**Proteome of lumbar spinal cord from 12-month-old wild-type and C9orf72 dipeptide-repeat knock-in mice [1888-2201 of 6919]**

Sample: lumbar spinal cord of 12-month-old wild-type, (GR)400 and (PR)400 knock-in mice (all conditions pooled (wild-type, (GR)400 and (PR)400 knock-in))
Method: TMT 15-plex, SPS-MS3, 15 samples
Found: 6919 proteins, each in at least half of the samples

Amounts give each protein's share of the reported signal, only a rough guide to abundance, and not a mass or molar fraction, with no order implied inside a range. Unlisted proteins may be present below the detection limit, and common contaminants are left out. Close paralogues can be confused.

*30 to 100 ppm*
Abca5
Abcb8
Abhd6
Acin1
Acox1
Actr1b
Adam10
Adam11
Adar
Afg1l
Agfg2
Ago2
Agpat3
Agpat4
Ak4
Akr1b8
Akr1e2
Alyref/Alyref2
Anp32e
Ap3m1
Apeh
Apex1
Apip
Aplp2
Apoa4
Appl2
Arfgap2
Arhgap23
Arhgap32
Arih1
Arpc5
Arpin
Arrb1
Atad1
Atg7
Atl3
Atp9a
Atxn2l
Baiap2
Baiap3
Banf1
Bcs1l
Braf
Brsk2
Bsg
Ca14
Camkv
Carns1
Cbr3
Cbr4
Ccdc124
Ccdc6
Cd200
Cd2ap
Cd47
Cdk14
Cdk16
Cdr2l
Clic1
Clint1
Clstn1
Cluh
Cmtm6
Cnot1
Cnrip1
Col4a1
Coq6
Coro2a
Cotl1
Cpne3
Cpt1a
Crip2
Csnk2b
Cspg4
Cstb
Ctps1
Ddhd2
Ddx46
Decr1
Dhrs4
Dhrs7b
Dhx29
Diaph1
Dmd
Dmxl1
Dnajb1
Dnajc8
Dnm2
Drg1
Dync2h1
Efr3b
Eif1ax/Eif1a
Eif3b
Eif4h
Elob
Elp1
Emc8
Endog
Enpp1
Epb41
Erbin
Ermp1
Etf1
Ethe1
Etnppl
Exoc4
Exoc5
Fabp4
Fabp7
Faf1
Fam120c
Farp1
Fau
Fgf1
Fkbp1a
Fry
Fsd1l
Fstl1
Fto
Fubp1
Gabbr1
Galk1
Gbp2
Ggct
Gmpr
Gnai1
Gng11
Gpc1
Gprc5b
Gpsm1
Gpt
Gria3
Gsto1
Gstt3
Gstz1
Gys1
Hdac11
Hdhd3
Hexb
Hmga1
Hnrnpf
Hook3
Impact
Isyna1
Itgb8
Itpr3
Jpt2
Katnb1
Kcnc1
Kif3b
Klc4
Kyat3
Lamp2
Lgi2
Lims1
Lrsam1
Lsm12
Luc7l2
Ly6h
Macroh2a2
Magi3
Man2c1
Map2k6
Mat2a
Mettl26
Mfn1
Micall1
Mindy1
Mprip
Mrpl28
Mrps27
Mtfr1l
Mtmr7
Mybbp1a
Myl6b
Nadk2
Ndufb1
Nectin1
Nek9
Nit1
Nln
Nt5c
Nt5dc3
Nudt12
Nup93
Nup98
Olfm2
Opa3
Osbpl8
Oxsr1
Pacs2
Pak1
Pdk2
Pds5b
Pdzd8
Pea15
Pip4k2c
Pir
Plekhb1
Plg
Plin4
Plxnb2
Pnpla6
Ppip5k2
Ppm1h
Ppp1r1b
Ppp1r1c
Ppp1r2
Ppp6r2
Pptc7
Prkra
Prmt1
Prmt5
Prpf19
Prpf3
Prps2
Prrc2a
Prune2
Prxl2b
Ptgr3
Ptprn2
Pycr3
Rab31
Rab39b
Rab8a
Rbm14
Rcc2
Rexo2
Rftn1
Rgs6
Rgs7
Rmdn3
Rnmt
Rock1
Rpl14
Rps14
Rragc/Rragd
Rras2
Sae1
Samhd1
Sardh
Sarm1
Sbds
Scn1a
Scyl1
Serpina1b
Sfxn1
Shmt2
Shroom2
Slc16a1
Slc20a2
Slc25a10
Slc25a22
Slc30a9
Slc4a1
Slc6a1
Slirp
Slk
Smc3
Snrnp200
Snrpd3
Sntb2
Snx2
Sparc
Srp54
Srrt
Srsf2
Srsf7
Stard10
Strn
Stub1
Sult4a1
Syngap1
Tanc2
Tbc1d9b
Tbca
Tbce
Tgm2
Timm50
Timm8a1
Tmed10
Tmem30a
Tnks1bp1
Top2b
Tph2
Trappc11
Trnt1
Tsc1
Ttc7b
Ttll12
Ttyh1
Twf2
Txndc12
Txnrd2
U2af2
Ubap2l
Ube4a
Ufl1
Ugt8
Unc13c
Vgf
Vipas39
Vps18
Vps26b
Vps29
Vps50
Vps51
Washc4
Wdr48
Wipf2
Wipi2
Zfr
Zfyve1
Zw10